# Rattus norvegicus Cyp51a1 (Lanosterol 14-alpha demethylase)

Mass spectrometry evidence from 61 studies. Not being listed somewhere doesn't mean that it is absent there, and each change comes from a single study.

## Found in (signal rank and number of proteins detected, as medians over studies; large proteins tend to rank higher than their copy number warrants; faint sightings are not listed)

  cultured neuronal cells [no. 850 of 6300 (1 study)]
  cardiac fibroblasts [no. 570 of 2800 (1 study)]
  liver [no. 760 of 3300 (13 studies, middle half 570 to 1100)]
  primary hepatocytes [no. 630 of 2200 (1 study)]
  C6 cells [no. 540 of 1300 (1 study)]
  RCS cells [no. 890 of 3400 (1 study)]
  astrocytes [no. 960 of 3700 (1 study)]
  prostate [no. 1000 of 3900 (1 study)]
  trigeminal ganglion [no. 1300 of 4800 (1 study)]
  Sertoli cells [no. 1300 of 4400 (1 study)]
  oligodendrocyte precursor cells [no. 1200 of 3400 (1 study)]
  bone marrow mesenchymal stromal cells [no. 2100 of 7300 (1 study)]
  INS-1 832/13 cells [no. 1400 of 3200 (1 study)]
  heart primordium [no. 2100 of 7200 (1 study)]
  cerebellar white matter [no. 1700 of 4900 (1 study)]
  spermatocytes [no. 1700 of 4300 (1 study)]
  spermatids [no. 1700 of 4200 (1 study)]
  cardiomyocytes [no. 1700 of 4200 (2 studies, 730 to 2600)]
  primitive heart tube [no. 2200 of 7100 (1 study)]
  testis [no. 1500 of 3000 (4 studies, 840 to 3900)]
  frontal cortex [no. 2300 of 6700 (1 study)]
  cardiomyocyte-neuron co-culture [no. 1500 of 2500 (1 study)]
  INS-1E cells [no. 3000 of 10000 (1 study)]
  spinal cord [no. 2300 of 5500 (4 studies, 1100 to 5000)]
  PC12 cells [no. 1900 of 3600 (1 study)]
  ovary [no. 1600 of 2300 (1 study)]
  NR8383 cells [no. 2500 of 6000 (1 study)]
  brain [no. 2000 of 3400 (6 studies, 800 to 3200)]
  cerebellum molecular layer [no. 2500 of 5100 (1 study)]
  glomerulus [no. 2800 of 6200 (1 study)]
  hippocampus [no. 3000 of 6800 (4 studies, 2700 to 3400)]
  submandibular gland [no. 2500 of 4700 (1 study)]
  lateral septum [no. 2400 of 3800 (1 study)]
  lung [no. 3200 of 6400 (2 studies, 1900 to 4600)]
  atrial cardiomyocytes [no. 2900 of 4400 (1 study)]
  kidney tubules [no. 3300 of 5900 (1 study)]
  neurointermediate lobe of pituitary [no. 3700 of 7300 (2 studies, 3500 to 4000)]
  heart [no. 3800 of 6700 (1 study)]
  kidney [no. 4100 of 7600 (2 studies, 3200 to 5000)]
  INS-1 cells [no. 3400 of 5000 (1 study)]

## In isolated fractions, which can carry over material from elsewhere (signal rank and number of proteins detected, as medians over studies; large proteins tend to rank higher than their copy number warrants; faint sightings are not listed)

  liver, microsomes [no. 330 of 5400 (1 study)]
  L6 myoblasts, membranes [no. 570 of 6200 (1 study)]
  INS-1E cells, membranes [no. 1400 of 9300 (1 study)]
  hippocampus, synaptoneurosomes [no. 900 of 3800 (1 study)]
  frontal cortex, synaptosomes [no. 1700 of 6700 (1 study)]

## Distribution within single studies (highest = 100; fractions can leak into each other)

  liver 100, brain 21, testis 20, lung 12, down to spleen 6
  fractions of INS-1E cells: membranes 100, whole 35, nucleus 15

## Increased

  bile acid diet (1% w/w, 10 days) vs control diet [colonic epithelial cells isolated from male Wistar Munich rats]: 1.6× (n=5)
  high-dose disulfiram vs control diet [liver of adult male Sprague-Dawley rats fed a standard diet]: 1.8× (n=8)
  24 h after oleic acid vs before treatment [lung tissue of rats]: 2.5× (n=3)
  Fbxw7 siRNA knockdown vs non-targeting control siRNA [rat primary oligodendrocyte precursor cells differentiated into oligodendrocytes in culture for 72 h after siRNA electroporation]: 1.6× (n=5)

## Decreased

  thapsigargin 200 nM (16 h) vs untreated [rat INS-1E insulinoma cells]: 1.5× (n=2)
  thapsigargin 200 nM (24 h) vs untreated [rat INS-1E insulinoma cells]: 1.9× (n=2)
  3 days of differentiation vs undifferentiated myoblasts [membrane-enriched fraction of rat L6 myoblast cell line differentiated into myotubes]: 1.3× (n=3)
  7-day myotubes vs undifferentiated myoblasts [membrane-enriched fraction of rat L6 myoblast cell line differentiated into myotubes]: 2.8× (n=3)
  ZSF1 obese HFpEF vs WKY control [liver of rats]: 1.5× (n=5)

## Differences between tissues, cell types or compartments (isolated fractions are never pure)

  brain vs liver [Rattus norvegicus]: 2.6× lower (n=3)
  membrane fraction vs total lysate [Rattus norvegicus INS-1E cells]: 2.3× higher (n=3)
  nucleus vs total lysate [Rattus norvegicus INS-1E cells]: 2.4× lower (n=3)
  liver vs brain [Rattus norvegicus]: 4.5× higher (n=8, technical repeats)
  testis vs liver, both fresh frozen [Rattus norvegicus]: 4.1× lower (n=4)